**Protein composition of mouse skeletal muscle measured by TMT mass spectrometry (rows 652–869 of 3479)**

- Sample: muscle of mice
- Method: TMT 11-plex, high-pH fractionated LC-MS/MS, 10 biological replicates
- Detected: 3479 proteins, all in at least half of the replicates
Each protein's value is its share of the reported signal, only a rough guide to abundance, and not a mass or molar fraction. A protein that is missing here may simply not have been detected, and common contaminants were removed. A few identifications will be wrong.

652. Rps17 Uncharacterized protein | 0.018%
653. Epb41l2 Band 4.1-like protein 2 | 0.018%
654. Dbt Lipoamide acyltransferase component of branched-chain alpha-keto acid dehydrogenase complex, mitochondrial | 0.018%
655. Spr Sepiapterin reductase | 0.018%
656. Mvp Major vault protein | 0.018%
657. Hspb6 Heat shock protein beta-6 | 0.018%
658. Ehd4 EH-domain containing 4 | 0.018%
659. C1qbp Complement component 1 Q subcomponent-binding protein, mitochondrial | 0.018%
660. Psmc6 26S proteasome regulatory subunit 10B | 0.018%
661. Stim1 Stromal interaction molecule 1 | 0.018%
662. Ndufa12 NADH dehydrogenase [ubiquinone] 1 alpha subcomplex subunit 12 | 0.018%
663. Rps25 Small ribosomal subunit protein eS25 | 0.018%
664. Gm45713 Predicted gene 45713 | 0.018%
665. Uqcrq Cytochrome b-c1 complex subunit 8 | 0.018%
666. Dnaja4 Uncharacterized protein | 0.018%
667. Cdv3 Protein CDV3 | 0.018%
668. Tomm70a MKIAA0719 protein | 0.018%
669. Ppp3ca Protein phosphatase 3 catalytic subunit alpha | 0.018%
670. Hspb2 Heat shock protein beta-2 | 0.018%
671. Adh1 Alcohol dehydrogenase 1 (Class I), isoform CRA_c | 0.018%
672. Ppp5c Serine/threonine-protein phosphatase 5 | 0.017%
673. Pals2 Protein PALS2 | 0.017%
674. Cops2 COP9 signalosome complex subunit 2 | 0.017%
675. Twf2 Twinfilin-2 | 0.017%
676. Trim54 Tripartite motif-containing protein 54 | 0.017%
677. Sfpq Splicing factor, proline- and glutamine-rich | 0.017%
678. Paics Bifunctional phosphoribosylaminoimidazole carboxylase/phosphoribosylaminoimidazole succinocarboxamide synthetase | 0.017%
679. Rpl23a Large ribosomal subunit protein uL23 | 0.017%
680. Hdlbp Uncharacterized protein | 0.017%
681. Ndufs7 NADH dehydrogenase [ubiquinone] iron-sulfur protein 7, mitochondrial | 0.017%
682. Eif2s1 Eukaryotic translation initiation factor 2 subunit 1 | 0.017%
683. Scrn3 Secernin-3 | 0.017%
684. Csrp1 Cysteine and glycine-rich protein 1 | 0.017%
685. Atl2 Atlastin-2 | 0.017%
686. Ppid Peptidyl-prolyl cis-trans isomerase D | 0.017%
687. Acacb Acetyl-CoA carboxylase 2 | 0.017%
688. Syncrip Heterogeneous nuclear ribonucleoprotein Q | 0.017%
689. Tnnt1 Troponin T, slow skeletal muscle | 0.017%
690. Grhpr Glyoxylate reductase/hydroxypyruvate reductase | 0.017%
691. Cltb Clathrin light chain | 0.017%
692. Gm11361 | 0.017%
693. Rpl17 Rpl17 protein | 0.017%
694. Anxa3 Annexin A3 | 0.017%
695. Pcbp1 Poly(rC)-binding protein 1 | 0.017%
696. RTRAF RNA transcription, translation and transport factor protein | 0.017%
697. As3mt Arsenite methyltransferase | 0.017%
698. Clu Clusterin | 0.017%
699. Aamdc Mth938 domain-containing protein | 0.017%
700. Synpo Synaptopodin | 0.017%
701. Cndp2 Cytosolic non-specific dipeptidase | 0.017%
702. Stbd1 Starch-binding domain-containing protein 1 | 0.017%
703. Homer1 Homer protein homolog 1 | 0.017%
704. Rps6ka3 Rps6ka3 protein | 0.017%
705. Mapre2 Microtubule-associated protein RP/EB family member 2 | 0.017%
706. Ak2 Adenylate kinase 2, mitochondrial | 0.017%
707. Smtnl2 Smoothelin-like protein 2 | 0.017%
708. S100a11 Protein S100-A11 | 0.017%
709. Atp1a1 Sodium/potassium-transporting ATPase subunit alpha-1 | 0.017%
710. Rpl24 Large ribosomal subunit protein eL24 | 0.017%
711. Aldob Fructose-bisphosphate aldolase | 0.017%
712. Rad23a UV excision repair protein RAD23 homolog A | 0.017%
713. Capn2 Calpain-2 catalytic subunit | 0.017%
714. Rps5 Small ribosomal subunit protein uS7 | 0.016%
715. Lmo7 LIM domain only 7 | 0.016%
716. Rpl35a Large ribosomal subunit protein eL33 | 0.016%
717. Psmd13 26S proteasome non-ATPase regulatory subunit 13 | 0.016%
718. Tjp2 Tight junction protein 2 | 0.016%
719. Xirp1 Xin actin-binding repeat-containing protein 1 | 0.016%
720. Map2k6 Dual specificity mitogen-activated protein kinase kinase 6 | 0.016%
721. Cavin3 Caveolae-associated protein 3 | 0.016%
722. Rpl27 Large ribosomal subunit protein eL27 | 0.016%
723. Mapt Microtubule-associated protein | 0.016%
724. Dnajb5 DnaJ (Hsp40) homolog, subfamily B, member 5, isoform CRA_a | 0.016%
725. F13a1 Uncharacterized protein | 0.016%
726. Farsb Phenylalanine--tRNA ligase beta subunit | 0.016%
727. Gpx3 Glutathione peroxidase 3 | 0.016%
728. Snd1 Uncharacterized protein | 0.016%
729. Ndufb9 NADH dehydrogenase [ubiquinone] 1 beta subcomplex subunit 9 | 0.016%
730. Elob Elongin-B | 0.016%
731. Rpl12 Large ribosomal subunit protein uL11 | 0.016%
732. Rsu1 Ras suppressor protein 1 | 0.016%
733. Myl6b Myosin light chain 6B | 0.016%
734. Mif Macrophage migration inhibitory factor | 0.016%
735. Eif4g2 Eukaryotic translation initiation factor 4, gamma 2 | 0.016%
736. Atp2a2 ATPase, Ca++ transporting, cardiac muscle, slow twitch 2, isoform CRA_b | 0.016%
737. Cul2 MKIAA4106 protein | 0.016%
738. Cp Ceruloplasmin | 0.016%
739. Prph Peripherin | 0.016%
740. Rpl32 Large ribosomal subunit protein eL32 | 0.016%
741. Col5a1 Collagen, type V, alpha 1 | 0.016%
742. Gm7324 Predicted gene 7324 | 0.016%
743. Txnrd1 Thioredoxin reductase 1, cytoplasmic | 0.016%
744. Slc25a20 Solute carrier family 25 (Mitochondrial carnitine/acylcarnitine translocase), member 20 | 0.016%
745. Nedd4 E3 ubiquitin-protein ligase NEDD4 | 0.016%
746. Psmb7 Proteasome subunit beta type-7 | 0.016%
747. Arf1 ADP-ribosylation factor 1 | 0.016%
748. Actbl2 Beta-actin-like protein 2 | 0.016%
749. Usp9x Ubiquitin carboxyl-terminal hydrolase 9X | 0.016%
750. Lims1 LIM and senescent cell antigen-like-containing domain protein | 0.016%
751. Glod4 Glyoxalase domain-containing protein 4 | 0.016%
752. Apeh Acylamino-acid-releasing enzyme | 0.016%
753. Dusp29 Dual specificity phosphatase 29 | 0.016%
754. Col3a1 Uncharacterized protein | 0.016%
755. Ablim2 Actin-binding LIM protein 2 | 0.016%
756. Tcap Telethonin | 0.016%
757. Sms Spermine synthase | 0.016%
758. Ctsb Cathepsin B | 0.016%
759. Anxa7 Annexin | 0.016%
760. Ppp1r7 Protein phosphatase 1 regulatory subunit 7 | 0.016%
761. Fgg Fibrinogen gamma chain | 0.016%
762. Myo1c Unconventional myosin-Ic | 0.016%
763. Cul4a Cullin-4A | 0.016%
764. Nap1l4 Uncharacterized protein | 0.015%
765. Hnrnpc Uncharacterized protein | 0.015%
766. Ehd1 EH-domain containing 1 | 0.015%
767. Eif5 Eukaryotic translation initiation factor 5 | 0.015%
768. Afg3l2 Mitochondrial inner membrane m-AAA protease component AFG3L2 | 0.015%
769. Plpbp Pyridoxal phosphate homeostasis protein | 0.015%
770. Dnm2 Dynamin-2 | 0.015%
771. Ppp3r1 Calcineurin subunit B type 1 | 0.015%
772. Kars Lysine--tRNA ligase | 0.015%
773. Limch1 LIM and calponin homology domains-containing protein 1 | 0.015%
774. Hars Histidine--tRNA ligase, cytoplasmic | 0.015%
775. Pdk2 [Pyruvate dehydrogenase (acetyl-transferring)] kinase isozyme 2, mitochondrial | 0.015%
776. Csrp3 Cysteine and glycine-rich protein 3 | 0.015%
777. Tars threonine--tRNA ligase | 0.015%
778. Serpina1e Alpha-1-antitrypsin 1-5 | 0.015%
779. Hsp90aa1 Heat shock protein HSP 90-alpha | 0.015%
780. Acly ATP-citrate synthase | 0.015%
781. Lasp1 LIM and SH3 protein 1, isoform CRA_b | 0.015%
782. Osbp Oxysterol-binding protein 1 | 0.015%
783. Uqcrh Cytochrome b-c1 complex subunit 6, mitochondrial | 0.015%
784. Aoc3 Amine oxidase [copper-containing] 3 | 0.015%
785. Rpsa Laminin receptor | 0.015%
786. Fabp5 Fatty acid binding protein 5, epidermal | 0.015%
787. Xpnpep1 X-prolyl aminopeptidase (Aminopeptidase P) 1, soluble, isoform CRA_b | 0.015%
788. Rtn4 Reticulon-4 | 0.015%
789. Dst Dystonin | 0.015%
790. Mapre3 Microtubule-associated protein | 0.015%
791. Grb2 Uncharacterized protein | 0.015%
792. Qars1 Glutamine--tRNA ligase | 0.015%
793. Eea1 Early endosome antigen 1 | 0.015%
794. Acad8 Acyl-Coenzyme A dehydrogenase family, member 8 | 0.015%
795. Stat5b Signal transducer and activator of transcription 5B | 0.015%
796. Slc16a3 Monocarboxylate transporter 4 | 0.015%
797. Ppa2 Inorganic pyrophosphatase 2, mitochondrial | 0.015%
798. Rtn2 Reticulon | 0.015%
799. Vps35 Vacuolar protein sorting-associated protein 35 | 0.015%
800. Chmp4b Charged multivesicular body protein 4b | 0.015%
801. Pfn2 Profilin-2 | 0.015%
802. Ndufs6 NADH dehydrogenase [ubiquinone] iron-sulfur protein 6, mitochondrial | 0.015%
803. Nars1 Asparagine--tRNA ligase, cytoplasmic | 0.015%
804. Hhatl Protein-cysteine N-palmitoyltransferase HHAT-like protein | 0.015%
805. Ak3 GTP:AMP phosphotransferase AK3, mitochondrial | 0.015%
806. Tecr Very-long-chain enoyl-CoA reductase | 0.015%
807. Acp1 Acid phosphatase 1, soluble | 0.015%
808. Mccc2 Methylcrotonoyl-CoA carboxylase beta chain, mitochondrial | 0.015%
809. Carnmt1 Carnosine N-methyltransferase | 0.015%
810. Rpl21 Large ribosomal subunit protein eL21 | 0.014%
811. Lrpap1 Uncharacterized protein | 0.014%
812. Copb2 Coatomer subunit beta' | 0.014%
813. Vars Valine--tRNA ligase | 0.014%
814. Klhl31 Kelch-like protein 31 | 0.014%
815. Pgd 6-phosphogluconate dehydrogenase, decarboxylating | 0.014%
816. Fbxo40 MKIAA1195 protein | 0.014%
817. Scn4a Sodium channel protein | 0.014%
818. Atp5me ATP synthase F(0) complex subunit e, mitochondrial | 0.014%
819. Uggt1 UDP-glucose:glycoprotein glucosyltransferase 1 | 0.014%
820. Hsdl2 Hydroxysteroid dehydrogenase-like protein 2 | 0.014%
821. Gnb2 Guanine nucleotide-binding protein G(I)/G(S)/G(T) subunit beta-2 | 0.014%
822. Adk Adenosine kinase | 0.014%
823. Pdia4 Protein disulfide-isomerase A4 | 0.014%
824. Psmd4 26S proteasome non-ATPase regulatory subunit 4 | 0.014%
825. RP23-436K3.4-001 Ribosomal protein 10 | 0.014%
826. Crot Peroxisomal carnitine O-octanoyltransferase | 0.014%
827. Cul1 Cullin-1 | 0.014%
828. Lars1 Leucine--tRNA ligase, cytoplasmic | 0.014%
829. Ilk Scaffold protein ILK | 0.014%
830. Gm27029 Predicted gene, 27029 | 0.014%
831. Coro6 Coronin-6 | 0.014%
832. Rap1a Ras-related protein Rap-1A | 0.014%
833. Blmh Bleomycin hydrolase | 0.014%
834. Nans N-acetylneuraminate-9-phosphate synthase | 0.014%
835. Capns1 Calpain small subunit 1 | 0.014%
836. Alpk3 Alpha-protein kinase 3 | 0.014%
837. Fn1 Fibronectin | 0.014%
838. Sars Serine--tRNA ligase, cytoplasmic | 0.014%
839. Kpnb1 Importin subunit beta-1 | 0.014%
840. Prkaa2 5'-AMP-activated protein kinase catalytic subunit alpha-2 | 0.014%
841. Oplah 5-oxoprolinase | 0.014%
842. Lmod3 Leiomodin-3 | 0.014%
843. Pitrm1 Presequence protease, mitochondrial | 0.014%
844. Col5a2 Collagen alpha-2(V) chain | 0.014%
845. Cav1 Caveolin-1 | 0.014%
846. Cfap100 Cilia- and flagella-associated protein 100 | 0.014%
847. Eif2s3y Eukaryotic translation initiation factor 2 subunit 3, Y-linked | 0.014%
848. Hist1h2bp Histone H2B type 1-P | 0.014%
849. Prmt1 Protein arginine N-methyltransferase 1 | 0.014%
850. Hnrnpab Heterogeneous nuclear ribonucleoprotein A/B, isoform CRA_c | 0.014%
851. Tnnc1 Troponin C, slow skeletal and cardiac muscles | 0.014%
852. Cap1 Adenylyl cyclase-associated protein 1 | 0.013%
853. Eif3b Eukaryotic translation initiation factor 3 subunit B | 0.013%
854. Ttr Transthyretin | 0.013%
855. Abcf2 Uncharacterized protein | 0.013%
856. Hspa1b Heat shock protein 1B | 0.013%
857. Tfam Transcription factor A, mitochondrial | 0.013%
858. Dag1 Dystroglycan 1 | 0.013%
859. Arhgdia Rho GDP-dissociation inhibitor 1 | 0.013%
860. Pdlim1 PDZ and LIM domain protein 1 | 0.013%
861. Nsf Vesicle-fusing ATPase | 0.013%
862. Mcts1 Malignant T-cell-amplified sequence 1 | 0.013%
863. Mccc1 Methylcrotonoyl-CoA carboxylase subunit alpha, mitochondrial | 0.013%
864. Coro1a Coronin | 0.013%
865. Gpt2 Alanine aminotransferase 2 | 0.013%
866. Hsd17b10 3-hydroxyacyl-CoA dehydrogenase type-2 | 0.013%
867. Eif4h Eukaryotic translation initiation factor 4H | 0.013%
868. Hmgcl Hydroxymethylglutaryl-CoA lyase, mitochondrial | 0.013%
869. Rps15a Small ribosomal subunit protein uS8 | 0.013%